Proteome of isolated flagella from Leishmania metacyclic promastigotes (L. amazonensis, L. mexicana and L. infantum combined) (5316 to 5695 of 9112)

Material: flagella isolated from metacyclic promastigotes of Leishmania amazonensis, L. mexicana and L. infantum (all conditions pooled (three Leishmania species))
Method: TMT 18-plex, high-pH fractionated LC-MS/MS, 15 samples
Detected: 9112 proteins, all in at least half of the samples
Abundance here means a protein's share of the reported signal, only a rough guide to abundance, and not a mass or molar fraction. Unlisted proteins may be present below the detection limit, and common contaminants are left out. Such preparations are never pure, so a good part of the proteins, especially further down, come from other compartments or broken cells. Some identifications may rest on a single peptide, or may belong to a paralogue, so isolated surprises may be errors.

| Rank | Gene name | Protein | Amount (ppm) |
| --- | --- | --- | --- |
| 5316 | LMXM_30_0770 | BAR domain-containing protein | 15 |
| 5317 | CGC20_24265 | Tricarboxylate carrier family protein | 15 |
| 5318 | CGC20_15225 | Chaperone_protein_DNAj_putative/GeneDB:LmjF.35.29 80 | 15 |
| 5319 | LMXM_22_0520 | Rab-GAP TBC domain-containing protein | 15 |
| 5320 | LMXM_34_0370 | Probable eukaryotic initiation factor 4A | 15 |
| 5321 | CGC21_13185 | Queuosine 5'-phosphate N-glycosylase/hydrolase | 15 |
| 5322 | LBRM2904_33.0960 | Tubulin_C-terminal_domain_containing_protein | 15 |
| 5323 | LMXM_25_1900 | DNA/pantothenate metabolism flavoprotein C-terminal domain-containing protein | 15 |
| 5324 | LINF_330017000 | nicotinate phosphoribosyltransferase | 15 |
| 5325 | CGC20_26555 | GPN-loop GTPase 3 | 15 |
| 5326 | LSCM1_04981 | fumarate hydratase | 15 |
| 5327 | LINF_330011100 | Hypothetical_protein_-_conserved | 15 |
| 5328 | CGC21_15475 | Sucrase/ferredoxin-like family protein | 15 |
| 5329 | JIQ42_00261 | EF-hand domain-containing protein | 15 |
| 5330 | LMXM_32_1300 | Putative ABC transporter | 15 |
| 5331 | LSCM1_05087 | IQ calmodulin-binding motif containing protein | 15 |
| 5332 | LMXM_29_3740 | Putative ribosomal P protein AGP2beta-1 | 15 |
| 5333 | LINF_160019100 | Hypothetical_protein_-_conserved | 15 |
| 5334 | LdCL_160019300 | Amidase, putative | 15 |
| 5335 | 6PGDH | phosphogluconate dehydrogenase (NADP(+)-dependent, decarboxylating) | 15 |
| 5336 | CGC20_5345 | Hypothetical_protein_conserved | 15 |
| 5337 | CGC21_12000 | C-5 sterol desaturase, putative | 15 |
| 5338 | LINF_260017900 | Cupin-like_domain_containing_protein_-_putative | 15 |
| 5339 | LMXM_27_0470 | Putative ABC transporter | 15 |
| 5340 | CGC20_31280 | tRNA (Uracil-5-)-methyltransferase family protein | 15 |
| 5341 | CGC21_38175 | Cyclin family protein | 15 |
| 5342 | LMXM_36_3980 | Cell division control protein 73 C-terminal domain-containing protein | 15 |
| 5343 | LMXM_07_0240 | Uncharacterized protein | 15 |
| 5344 | LMXM_36_6710 | Putative replication factor C, subunit 5 | 15 |
| 5345 | LMXM_11_1360 | Large ribosomal subunit protein uL4m | 15 |
| 5346 | LINJ_20_1630 | Uncharacterized protein | 15 |
| 5347 | LMJF_36_3110 | BSD domain-containing protein | 15 |
| 5348 | LMXM_12_0600 | Sulfatase N-terminal domain-containing protein | 15 |
| 5349 | LMXM_33_4530 | Serine/threonine-protein kinase TOR | 15 |
| 5350 | LMXM_08_29_1690 | HotDog ACOT-type domain-containing protein | 15 |
| 5351 | LSCM4_04464 | Aldehyde dehydrogenase domain-containing protein | 15 |
| 5352 | LMXM_28_0090 | ATP pyrophosphate-lyase | 15 |
| 5353 | LMXM_33_0330 | Putative deoxyhypusine synthase | 15 |
| 5354 | LMXM_36_5890 | Non-specific serine/threonine protein kinase | 15 |
| 5355 | LMXM_24_0650 | PPPDE domain-containing protein | 15 |
| 5356 | CGC21_25980 | Helicase associated domain (HA2) family protein | 15 |
| 5357 | LMXM_30_1040 | RRM domain-containing protein | 15 |
| 5358 | LMXM_18_1470 | Uncharacterized protein | 15 |
| 5359 | LdCL_310032300 | Symplekin tight junction protein C terminal, putative | 15 |
| 5360 | CGC20_2010 | Amastin surface glycofamily protein | 15 |
| 5361 | LtaPh_3438200 | Dynein heavy chain, putative | 15 |
| 5362 | LMJF_29_0240 | non-specific serine/threonine protein kinase | 15 |
| 5363 | LMXM_36_6280 | Glucose transporter, lmgt3 | 15 |
| 5364 | LMXM_27_2220 | Large ribosomal subunit protein uL11m | 15 |
| 5365 | LMJF_30_1070 | Succinate dehydrogenase assembly factor 2, mitochondrial | 15 |
| 5366 | LMXM_18_1130 | Putative ras-related protein rab-5 | 15 |
| 5367 | CGC20_29845 | PUB domain family protein | 15 |
| 5368 | LtaPh_3550600 | PRORP domain-containing protein | 15 |
| 5369 | LMXM_17_0750 | EF-hand domain-containing protein | 15 |
| 5370 | LMXM_36_0830 | Cyclic nucleotide-binding domain-containing protein | 15 |
| 5371 | LMXM_36_4310 | SET domain-containing protein | 15 |
| 5372 | Q9TWN9 | Cysteine protease group C | 15 |
| 5373 | LSCM4_01983 | cytochrome-b5 reductase | 15 |
| 5374 | LtaPh_3020400 | Calpain-like cysteine peptidase, putative | 15 |
| 5375 | LMXM_29_3070 | tRNA (guanine(9)-N(1))-methyltransferase | 14 |
| 5376 | LDHU3_17.1880 | Organic_solute_transport_protein_1_putative/Pfam: PF10188 | 14 |
| 5377 | LMXM_13_0730 | Ubiquitin-like protein | 14 |
| 5378 | LMXM_09_0640 | Palmitoyltransferase | 14 |
| 5379 | LMXM_14_0390 | MATH domain-containing protein | 14 |
| 5380 | LINJ_24_2110 | Putative 3-oxoacyl-(Acyl-carrier protein) reductase | 14 |
| 5381 | LMXM_34_1800 | tRNA-uridine aminocarboxypropyltransferase 1 | 14 |
| 5382 | CGC20_17325 | Acetyltransferase (GNAT) family protein | 14 |
| 5383 | LINF_070007200 | CDP-diacylglycerol--glycerol-3-phosphate 3-phosphatidyltransferase | 14 |
| 5384 | LSCM1_04395 | Uncharacterized protein | 14 |
| 5385 | LMXM_26_0440 | Transmembrane protein | 14 |
| 5386 | LMXM_08_29_0840 | Uncharacterized protein | 14 |
| 5387 | LtaPh_1910500 | Ankyrin repeat protein | 14 |
| 5388 | LINF_340008900 | Hypothetical_protein_-_conserved | 14 |
| 5389 | LINJ_05_1140 | V-type proton ATPase subunit | 14 |
| 5390 | LdCL_090011300 | Hypothetical_protein_conserved | 14 |
| 5391 | LMXM_36_5670 | RNA helicase | 14 |
| 5392 | CGC20_27225 | Acetyltransferase (GNAT) family protein | 14 |
| 5393 | LINJ_33_3150 | Uncharacterized protein | 14 |
| 5394 | LMXM_32_1540 | Putative elongation factor 1-gamma | 14 |
| 5395 | LtaPh_3415900 | LisH domain-containing protein | 14 |
| 5396 | LMJF_29_0030 | Ribosomal protein L3-like protein | 14 |
| 5397 | LINF_350017400 | Monothiol_glutaredoxin_-_putative | 14 |
| 5398 | CGC20_17270 | Ubiquitin family protein | 14 |
| 5399 | LMXM_34_4940 | Uncharacterized protein | 14 |
| 5400 | LINJ_32_2720 | WD_domain_-_G-beta_repeat_-_putative | 14 |
| 5401 | CGC20_17955 | Hypothetical_protein_conserved | 14 |
| 5402 | LMXM_21_1280 | CULT domain-containing protein | 14 |
| 5403 | LMXM_01_0110 | Glutaredoxin-like protein | 14 |
| 5404 | CGC20_6820 | Adenylate kinase isoenzyme 6 homolog | 14 |
| 5405 | LMJF_23_1640 | Galactose oxidase, central domain family protein | 14 |
| 5406 | LINJ_24_2100 | Putative tubulin folding cofactor D | 14 |
| 5407 | LMXM_36_3060 | Cullin-like protein | 14 |
| 5408 | LDHU3_22.0100 | Hypothetical_protein_conserved | 14 |
| 5409 | LMXM_36_0720 | Mitogen-activated protein kinase | 14 |
| 5410 | LMXM_05_0980 | NADH dehydrogenase [ubiquinone] flavoprotein 1, mitochondrial | 14 |
| 5411 | LMXM_23_0300 | tryptophan--tRNA ligase | 14 |
| 5412 | COIII | Cytochrome c oxidase subunit 3 | 14 |
| 5413 | LMXM_36_0400 | PDZ domain-containing protein | 14 |
| 5414 | LMXM_28_3010 | Uncharacterized protein | 14 |
| 5415 | LdCL_300032300 | Uncharacterized protein | 14 |
| 5416 | LMXM_18_0580 | Putative peroxisomal enoyl-coa hydratase | 14 |
| 5417 | LdCL_200016200 | DNAj-like protein | 14 |
| 5418 | CGC21_4660 | Amastin surface glycofamily protein | 14 |
| 5419 | LMJF_14_1180 | Poly(A) polymerase | 14 |
| 5420 | LMXM_20_1420 | Ubiquitin-like domain-containing protein | 14 |
| 5421 | LMXM_32_2210 | Uncharacterized protein | 14 |
| 5422 | CGC20_6390 | Aldehyde dehydrogenase family protein | 14 |
| 5423 | LMXM_09_1430 | Ubiquinone biosynthesis protein COQ4 homolog, mitochondrial | 14 |
| 5424 | LMXM_31_3450 | C2HC/C3H-type domain-containing protein | 14 |
| 5425 | LMJF_16_1520 | Timeless N-terminal domain-containing protein | 14 |
| 5426 | LMXM_15_0230 | Lysine--tRNA ligase | 14 |
| 5427 | CGC21_0615 | Uncharacterized protein | 14 |
| 5428 | CGC21_21900 | SNARE associated Golgi family protein | 14 |
| 5429 | LMXM_21_1295 | RING-type domain-containing protein | 14 |
| 5430 | CUR178_00477 | asparaginase | 14 |
| 5431 | LMXM_24_2150 | Uncharacterized protein | 14 |
| 5432 | LMXM_34_1200 | RNA helicase | 14 |
| 5433 | LMXM_36_6970 | Uncharacterized protein | 14 |
| 5434 | LdCL_240024800 | Uncharacterized protein | 14 |
| 5435 | LMXM_27_1900 | Golgi apparatus membrane protein TVP23 homolog | 14 |
| 5436 | CGC20_36045 | Uncharacterized protein | 14 |
| 5437 | LSCM4_08339 | Uncharacterized protein | 14 |
| 5438 | LMJF_35_2170 | Short chain dehydrogenase/reductase | 14 |
| 5439 | LINF_220022100 | Exosome_complex_exonuclease_RRP45_homolog_-_putative | 14 |
| 5440 | LMXM_06_0680 | Uncharacterized protein | 14 |
| 5441 | CGC20_14990 | Peroxidase family protein | 14 |
| 5442 | LINJ_35_1540 | Putative reiske iron-sulfur protein | 14 |
| 5443 | LMXM_09_0280 | Uncharacterized protein | 14 |
| 5444 | LMJF_30_3600 | Putative ATP synthase, epsilon chain | 14 |
| 5445 | LMXM_24_0760 | DNA repair and recombination protein RAD54,putative | 14 |
| 5446 | LMXM_30_0760 | BAR domain-containing protein | 14 |
| 5447 | LtaPh_1607300 | Transaldolase | 14 |
| 5448 | LDHU3_23.1410 | Alcohol_dehydrogenase_zinc-containing-like_protei n/GeneDB:LmjF.23.0860 | 14 |
| 5449 | CGC20_18545 | Agmatinase-like_protein/GeneDB:LmjF.23.0070 | 14 |
| 5450 | LMXM_34_1720 | PPIase cyclophilin-type domain-containing protein | 14 |
| 5451 | LmxM_11_1120_1 | Uncharacterized protein | 14 |
| 5452 | LMXM_06_0110 | Uncharacterized protein | 14 |
| 5453 | LMXM_25_2370 | adenylate kinase | 14 |
| 5454 | LMXM_36_0660 | Enriched in surface-labeled proteome protein 18 | 14 |
| 5455 | LMXM_08_0940 | Uncharacterized protein | 14 |
| 5456 | CGC20_18965 | Hypothetical_protein_conserved | 14 |
| 5457 | LMXM_34_0790 | Putative actin-like protein | 14 |
| 5458 | LINJ_16_0090 | Uncharacterized protein | 14 |
| 5459 | LMXM_13_0910 | Leucine-rich repeat protein | 14 |
| 5460 | LBRM2904_20.3620 | RNA helicase | 14 |
| 5461 | LMXM_08_29_0780 | Putative U-box domain protein | 14 |
| 5462 | LMXM_36_0370 | Phosphatidylinositol-4-phosphate 5-kinase-like protein | 14 |
| 5463 | LINF_280005800 | ATP pyrophosphate-lyase | 14 |
| 5464 | LMXM_21_0790 | Ras-related protein Rab-21 | 14 |
| 5465 | LMXM_12_1210 | Ig-like domain-containing protein | 14 |
| 5466 | LMXM_27_1410 | Uncharacterized protein | 14 |
| 5467 | LtaPh_1400100 | Exosome complex exonuclease, putative | 14 |
| 5468 | CUR178_02381 | PRP1 splicing factor N-terminal domain-containing protein | 14 |
| 5469 | LMXM_36_0870 | RNA helicase | 14 |
| 5470 | LMXM_27_1830 | Putative GTP binding protein | 14 |
| 5471 | LSCM1_03937 | valine--tRNA ligase | 14 |
| 5472 | LMXM_13_0540 | Transmembrane protein | 14 |
| 5473 | LtaPh_3636800 | Cysteine synthase, putative | 14 |
| 5474 | LINF_350019800 | Choline/ethanolamine_kinase_-_putative | 14 |
| 5475 | LMXM_24_1630 | Succinate dehydrogenase [ubiquinone] flavoprotein subunit, mitochondrial | 14 |
| 5476 | LMXM_30_1550 | Large ribosomal subunit protein mL43 | 14 |
| 5477 | LMXM_11_1090 | Palmitoyltransferase | 14 |
| 5478 | LINJ_21_1680 | Cytochrome b5 domain-containing protein 1 | 14 |
| 5479 | CGC21_21925 | SNF2 N-terminal domain family protein | 14 |
| 5480 | LMJF_30_2720 | GRAM domain-containing protein | 14 |
| 5481 | LINF_110012000 | Aminopeptidase_-_putative | 14 |
| 5482 | LtaPh_3321600 | RNA editing complex protein MP46 | 14 |
| 5483 | LINF_210007300 | Hypothetical_protein_-_conserved | 14 |
| 5484 | LMXM_08_29_2530 | Uncharacterized protein | 14 |
| 5485 | LMXM_24_0070 | J domain-containing protein | 14 |
| 5486 | CUR178_06234 | Uncharacterized protein | 14 |
| 5487 | LMXM_27_1120 | Pre-rRNA-processing protein TSR2 homolog | 14 |
| 5488 | LMXM_31_1090 | HECT-type E3 ubiquitin transferase | 14 |
| 5489 | LMXM_36_3830 | RING-type domain-containing protein | 14 |
| 5490 | CGC21_7190 | LEM3 (Ligand-effect modulator 3) / CDC50 family protein | 14 |
| 5491 | LMXM_36_3130 | Peptidyl-prolyl cis-trans isomerase | 14 |
| 5492 | LdCL_250021200 | Rab3 GTPase-activating protein catalytic subunit | 14 |
| 5493 | LMXM_36_5790 | Leucine-rich repeat protein (LRRP) | 14 |
| 5494 | CGC20_34405 | ERF1_methyltransferase_catalytic_subunit_putative /GeneDB:LmjF.32.2090 | 14 |
| 5495 | LDBPK_151330 | MGT1 magnesium transporter | 14 |
| 5496 | CGC21_37885 | WD domain, G-beta repeat family protein | 14 |
| 5497 | CGC20_36275 | Peroxisomal ATPase PEX6 | 14 |
| 5498 | LMXM_16_0750 | FCP1 homology domain-containing protein | 14 |
| 5499 | CGC21_20025 | phenylalanine--tRNA ligase | 14 |
| 5500 | LINJ_19_0490 | DUF6787 domain-containing protein | 14 |
| 5501 | LMXM_29_3440 | DNA ligase | 14 |
| 5502 | LtaPh_1307700 | Mitochondrial processing peptidase alpha subunit, putative | 14 |
| 5503 | ABCB1 | Putative ATP-binding cassette protein subfamily B,member 1 | 14 |
| 5504 | LINF_330029500 | Hypothetical_protein_-_conserved | 14 |
| 5505 | CGC20_18755 | Cap-specific mRNA (nucleoside-2'-O-)-methyltransferase 1 | 14 |
| 5506 | LMXM_36_4950 | Fe2OG dioxygenase domain-containing protein | 14 |
| 5507 | LMJF_07_0560 | Putative ras-related protein rab-14 | 14 |
| 5508 | CGC20_38825 | Hypothetical_protein_conserved | 14 |
| 5509 | LMJF_36_4500 | Uncharacterized protein | 14 |
| 5510 | CGC20_16950 | Uncharacterized protein | 14 |
| 5511 | LMXM_23_1600 | Oxidoreductase-like protein | 14 |
| 5512 | LMXM_33_3930 | Expression site-associated protein 5 (ESAG5),putative | 14 |
| 5513 | LtaPh_2519900 | DNA/pantothenate metabolism flavoprotein C-terminal domain-containing protein | 14 |
| 5514 | LMJF_32_2500 | Uncharacterized protein | 14 |
| 5515 | CGC21_8240 | RNA-binding protein | 14 |
| 5516 | CGC20_12290 | Chagasin peptidase inhibitor I42 family protein | 14 |
| 5517 | LINJ_36_0690 | DUF3592 domain-containing protein | 14 |
| 5518 | LMXM_23_1570 | Neutral sphingomyelinase activation associated factor-like protein | 14 |
| 5519 | LMXM_13_0860 | Uncharacterized protein | 14 |
| 5520 | LMXM_31_2230 | ATP-dependent RNA helicase | 14 |
| 5521 | LMXM_31_2220 | Uncharacterized protein | 14 |
| 5522 | LMXM_13_1630 | Mitochondrial DNA polymerase I protein D,putative | 14 |
| 5523 | LtaPh_3438500 | Cytochrome c oxidase assembly protein | 14 |
| 5524 | LSCM4_01684 | Histidine phosphatase | 14 |
| 5525 | LtaPh_1613800 | EMG1/NEP1 methyltransferase | 14 |
| 5526 | LBRM2904_07.1040 | Hypothetical_protein | 14 |
| 5527 | LMXM_28_1490 | DUF423 domain-containing protein | 14 |
| 5528 | LMXM_34_0060 | Trichohyalin | 14 |
| 5529 | LMXM_32_2010 | Calpain protease-like protein | 14 |
| 5530 | LMXM_32_0510 | SET domain-containing protein | 14 |
| 5531 | LDBPK_100020 | Gryzun, trafficking through Golgi family protein | 14 |
| 5532 | LMXM_36_3020 | Putative exosome complex exonuclease rrp41 | 14 |
| 5533 | LDBPK_340530 | Phosphoglycan beta 1,2 arabinosyltransferase, (SCA like) | 14 |
| 5534 | CGC20_7395 | Protein kinase domain family protein | 13 |
| 5535 | LSCM1_02951 | Uncharacterized protein | 13 |
| 5536 | LMJF_15_0220 | Serine/threonine-protein phosphatase | 13 |
| 5537 | LMXM_21_0370 | Uncharacterized protein | 13 |
| 5538 | LMJF_14_0900 | Protein phosphatase 2C-like protein | 13 |
| 5539 | LMXM_36_1480 | Uncharacterized protein | 13 |
| 5540 | LSCM1_00026 | glycerol kinase | 13 |
| 5541 | LSCM4_06061 | Uncharacterized protein | 13 |
| 5542 | LINJ_32_0520 | Putative ras-related rab-4 | 13 |
| 5543 | LINF_260026700 | Hypothetical_protein_-_conserved | 13 |
| 5544 | CUR178_06911 | Uncharacterized protein | 13 |
| 5545 | CUR178_05222 | LMBR1-like membrane protein | 13 |
| 5546 | LINF_220008000 | Hypothetical_protein_-_conserved | 13 |
| 5547 | LMJF_13_0550 | YqgE/AlgH family protein | 13 |
| 5548 | LINF_050017000 | Elongation of fatty acids protein | 13 |
| 5549 | LMXM_32_1750 | L-dopachrome isomerase | 13 |
| 5550 | CGC20_31795 | SSU ribosomal protein, mitochondrial, putative | 13 |
| 5551 | LMXM_07_1160 | Putative transmembrane amino acid transporter | 13 |
| 5552 | CGC21_13400 | DnaJ domain family protein | 13 |
| 5553 | LMXM_23_0355 | Uncharacterized protein | 13 |
| 5554 | LdCL_320008400 | Uncharacterized protein | 13 |
| 5555 | LtaPh_2400200 | Clathrin coat assembly protein, putative | 13 |
| 5556 | LMJF_10_0110 | Probable cytosolic iron-sulfur protein assembly protein CIAO1 homolog | 13 |
| 5557 | LMXM_10_0310 | Protein transport protein SEC23 | 13 |
| 5558 | LMXM_34_4360 | DNA polymerase epsilon catalytic subunit | 13 |
| 5559 | LMXM_33_0400 | Ribosomal protein S6 | 13 |
| 5560 | LMXM_14_1190 | Bifunctional NAD(P)H-hydrate repair enzyme | 13 |
| 5561 | LMXM_13_1240 | Uncharacterized protein | 13 |
| 5562 | CGC20_36775 | Hypothetical_protein_conserved | 13 |
| 5563 | CGC20_5160 | Guanine nucleotide-binding protein-like 1 | 13 |
| 5564 | LMXM_08_29_1840 | Uncharacterized protein | 13 |
| 5565 | LtaPh_9904501 | Heat shock protein 83 | 13 |
| 5566 | LINJ_13_1270 | Uncharacterized protein | 13 |
| 5567 | LINJ_31_1660 | Putative 3-ketoacyl-CoA thiolase-like protein | 13 |
| 5568 | CGC20_24500 | Fip1 motif family protein | 13 |
| 5569 | LgM4147LRVhigh.13.00450.00050 | Ribonuclease | 13 |
| 5570 | LMXM_03_0470 | Transmembrane protein | 13 |
| 5571 | LMXM_29_3060 | Putative kinesin | 13 |
| 5572 | LDBPK_130510 | Uncharacterized protein | 13 |
| 5573 | LMXM_02_0300 | Putative ABC1 transporter | 13 |
| 5574 | LMXM_36_1690 | Mitochondrial inner membrane protease ATP23 | 13 |
| 5575 | LMXM_11_0110 | Protein kinase domain-containing protein | 13 |
| 5576 | CUR178_04979 | PPIase cyclophilin-type domain-containing protein | 13 |
| 5577 | LMXM_29_3610 | Uncharacterized protein | 13 |
| 5578 | LBRM_25_0860 | Dynein heavy chain | 13 |
| 5579 | LdCL_190012000 | Kinesin, putative | 13 |
| 5580 | LMXM_28_2060 | DNA-directed RNA polymerase-like protein | 13 |
| 5581 | CGC21_21455 | Tetratricopeptide repeat family protein | 13 |
| 5582 | LMXM_33_2500 | Protein phosphatase 2C-like protein | 13 |
| 5583 | LMXM_14_0405 | Uncharacterized protein | 13 |
| 5584 | LINF_330018600 | Hypothetical_protein_-_conserved | 13 |
| 5585 | LMXM_34_2180 | Uncharacterized protein | 13 |
| 5586 | LMXM_25_0930 | Uncharacterized protein | 13 |
| 5587 | LINF_100012100 | Hypothetical_protein_-_conserved | 13 |
| 5588 | LPMP_200100 | IFT81 calponin homology domain-containing protein | 13 |
| 5589 | LMXM_34_0760 | Conserved CBS domain protein | 13 |
| 5590 | LMXM_18_1040 | Putative putative 5-oxoprolinase | 13 |
| 5591 | GH5_04779 | Mitochondrial small ribosomal subunit Rsm22 | 13 |
| 5592 | LINJ_34_1250 | Uncharacterized protein | 13 |
| 5593 | LMXM_24_1850 | Hypothetical predicted multi-pass transmembrane protein | 13 |
| 5594 | JIQ42_00181 | Uncharacterized protein | 13 |
| 5595 | LMXM_17_0840 | Thioredoxin-like fold domain-containing protein | 13 |
| 5596 | LMJF_35_2270 | RNA helicase | 13 |
| 5597 | LMXM_14_1130 | Guanine nucleotide-binding protein subunit beta-like protein | 13 |
| 5598 | LMXM_09_1040 | Phospholipid:diacylglycerol acyltransferase,putative | 13 |
| 5599 | LINF_310011900 | Hypothetical_protein_-_conserved | 13 |
| 5600 | LdCL_270005300 | CAAX prenyl protease | 13 |
| 5601 | JIQ42_05451 | C3H1-type domain-containing protein | 13 |
| 5602 | CGC21_37440 | Uncharacterized protein | 13 |
| 5603 | LdCL_280005000 | Uncharacterized protein | 13 |
| 5604 | LINJ_15_1340 | MIF4G domain-containing protein | 13 |
| 5605 | LMXM_08_0990 | J domain-containing protein | 13 |
| 5606 | JIQ42_06945 | Uncharacterized protein | 13 |
| 5607 | LINF_270033300 | Dynein_heavy_chain_-_putative | 13 |
| 5608 | LMXM_31_1150 | ADF-H domain-containing protein | 13 |
| 5609 | LMJF_17_0150 | Cilia- and flagella-associated protein 206 | 13 |
| 5610 | LMJF_02_0270 | Uncharacterized protein | 13 |
| 5611 | LMXM_15_1500 | Uncharacterized protein | 13 |
| 5612 | LMJF_16_0590 | Putative carbamoyl-phosphate synthase | 13 |
| 5613 | LMXM_06_1010 | MI domain-containing protein | 13 |
| 5614 | CGC21_6055 | Zinc finger protein family member, putative | 13 |
| 5615 | CGC20_25950 | Sec23/Sec24 trunk domain family protein | 13 |
| 5616 | LMXM_18_1490 | Putative chaperone protein DNAj | 13 |
| 5617 | CGC20_1380 | Proteasome regulatory non-ATP-ase subunit, putative | 13 |
| 5618 | LMXM_31_1320 | Uncharacterized protein | 13 |
| 5619 | LBRM2904_32.2230 | Hypothetical_protein | 13 |
| 5620 | LMXM_32_1860 | Putative ABC transporter | 13 |
| 5621 | LMXM_29_3020 | KRR1 small subunit processome component | 13 |
| 5622 | LMXM_29_3310 | MORN repeat-containing protein 1 | 13 |
| 5623 | CGC20_18685 | E3 UFM1-protein ligase 1-like N-terminal domain-containing protein | 13 |
| 5624 | LMXM_36_6310 | Putative homocysteine S-methyltransferase | 13 |
| 5625 | CUR178_02911 | Guanine nucleotide-binding protein subunit beta-like protein | 13 |
| 5626 | CGC20_22760 | CHAT domain family protein | 13 |
| 5627 | LINF_060012100 | Lanosterol_synthase_-_putative | 13 |
| 5628 | LMXM_36_1350 | PARP-type domain-containing protein | 13 |
| 5629 | LMXM_29_3710 | Putative CPSF-domain protein | 13 |
| 5630 | LMXM_29_2440 | Uncharacterized protein | 13 |
| 5631 | LSCM4_01920 | MATH domain-containing protein | 13 |
| 5632 | ARL-3B | Putative ADP ribosylation factor 3 | 13 |
| 5633 | LMJF_16_0170 | FHA domain-containing protein | 13 |
| 5634 | LMXM_30_0240 | Bifunctional lysine-specific demethylase and histidyl-hydroxylase | 13 |
| 5635 | LINJ_26_2270 | Putative syntaxin binding protein 1 | 13 |
| 5636 | LMXM_03_0450 | Oxidation resistance protein 1 | 13 |
| 5637 | LtaPh_0704400 | Maoc family dehydratase-like protein | 13 |
| 5638 | CGC20_2445 | Antimony_resistance_marker_of_58_kDa/GeneDB:LmjF. 34.0200 | 13 |
| 5639 | LMJF_36_3260 | Large ribosomal subunit protein bL20c | 13 |
| 5640 | LMXM_04_0400 | Anaphase promoting complex, subunit 10-like protein | 13 |
| 5641 | LMXM_29_0920 | Uncharacterized protein | 13 |
| 5642 | CGC20_31370 | Hypothetical_protein_conserved | 13 |
| 5643 | LMXM_17_0450 | Uncharacterized protein | 13 |
| 5644 | LINF_200017400 | Domain_of_uncharacterized_function_(DUF1935)_-_pu tative | 13 |
| 5645 | CGC20_11425 | Hypothetical_protein_conserved | 13 |
| 5646 | LMXM_36_0160 | Uncharacterized protein | 13 |
| 5647 | LBRM_34_1720 | Trypanin-like protein | 13 |
| 5648 | LMXM_21_0020 | tRNA N(3)-methylcytidine methyltransferase | 13 |
| 5649 | LMXM_32_0780 | FCP1 homology domain-containing protein | 13 |
| 5650 | LMXM_04_0590 | Uncharacterized protein | 13 |
| 5651 | LINJ_09_0490 | Hypothetical tetratricopeptide repeat protein | 13 |
| 5652 | CGC20_25395 | Amastin surface glycofamily protein | 13 |
| 5653 | LMXM_09_1250 | protein-tyrosine-phosphatase | 13 |
| 5654 | LMXM_08_0460 | Uncharacterized protein | 13 |
| 5655 | LINF_310040500 | Dynein-associated_protein_-_putative | 13 |
| 5656 | LMXM_33_1540 | Putative kinesin | 13 |
| 5657 | GH5_05475 | AAA+ ATPase domain-containing protein | 13 |
| 5658 | LINJ_35_4940 | Uncharacterized protein | 13 |
| 5659 | JIQ42_07190 | Uncharacterized protein | 13 |
| 5660 | LDHU3_36.4720 | Hypothetical_protein | 13 |
| 5661 | LPMP_323450 | T-complex protein 1 subunit alpha | 13 |
| 5662 | LMXM_26_0470 | Importin N-terminal domain-containing protein | 13 |
| 5663 | CGC20_28540 | Transportin2-like protein | 13 |
| 5664 | LMJF_26_1710 | Putative cytochrome c oxidase subunit V | 13 |
| 5665 | LDBPK_291940 | Tob55, putative | 13 |
| 5666 | LmxM_23_0880a_1 | beta-fructofuranosidase | 13 |
| 5667 | CGC20_22540 | Metallo-beta-lactamase family protein | 13 |
| 5668 | LMXM_36_6770 | AP complex subunit beta | 13 |
| 5669 | LgM4147LRVhigh.31.01820.00530 | 3'-nucleotidase/nuclease, putative | 13 |
| 5670 | LdCL_030007600 | FYVE zinc finger/Apolipoprotein A1/A4/E domain containing protein, putative | 13 |
| 5671 | LMXM_27_1130 | Putative intraflagellar transport protein IFT88 | 13 |
| 5672 | CGC20_34000 | Peptide deformylase | 13 |
| 5673 | CGC20_37400 | SDA1 family protein | 13 |
| 5674 | LMXM_20_0470 | Putative zeta tubulin | 13 |
| 5675 | CGC21_7490 | DnaJ domain family protein | 13 |
| 5676 | CGC20_1180 | Protein phosphatase inhibitor family protein | 13 |
| 5677 | LMXM_30_2290 | Phosphatidylethanolamine N-methyltransferase | 13 |
| 5678 | CGC20_22155 | V-type proton ATPase subunit H | 13 |
| 5679 | CUR178_07612 | Trypanothione reductase | 13 |
| 5680 | LMXM_03_0900 | Putative peter pan protein | 13 |
| 5681 | LMXM_29_0490 | DUF4201 domain-containing protein | 13 |
| 5682 | LPMP_120810 | NADH:flavin oxidoreductase/NADH oxidase, putative | 13 |
| 5683 | CGC21_16085 | DNA polymerase A family protein | 13 |
| 5684 | LtaPh_3420201 | DNA-(apurinic or apyrimidinic site) lyase | 13 |
| 5685 | LMXM_36_2310 | Mitochondrial ribosomal protein S18 | 13 |
| 5686 | LBRM2904_21.2030 | Mitochondrial_structure_specific_endonuclease_I_( SSE-1) | 13 |
| 5687 | CGC21_21185 | IQ calmodulin-binding motif family protein | 13 |
| 5688 | LMXM_08_29_0470 | Uncharacterized protein | 13 |
| 5689 | LINJ_33_3360 | Coatomer subunit beta' | 13 |
| 5690 | LMXM_36_3050 | Uncharacterized protein | 13 |
| 5691 | LMXM_04_0850 | Rhomboid-like protein | 12 |
| 5692 | GH5_05104 | 2Fe-2S ferredoxin-type domain-containing protein | 12 |
| 5693 | LMJF_03_0060 | tRNA(Phe) (4-demethylwyosine(37)-C(7)) aminocarboxypropyltransferase | 12 |
| 5694 | CGC20_28870 | TPR repeat family protein | 12 |
| 5695 | LMJF_23_0090 | RecQ mediated genome instability protein 1 OB-fold domain-containing protein | 12 |